LOC100796815 (Carboxypeptidase), Glycine max [I1MNL7]

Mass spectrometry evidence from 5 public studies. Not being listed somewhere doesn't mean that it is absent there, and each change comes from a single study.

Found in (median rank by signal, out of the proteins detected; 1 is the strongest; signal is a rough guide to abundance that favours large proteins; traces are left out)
root	rank 720 of 5500 (1 study)
leaf	rank 590 of 1900 (3 studies, 400 to 3800)
leaf (Glycine max with Tetranychus urticae)	rank 500 of 840 (1 study)
radicle	rank 1800 of 3100 (1 study)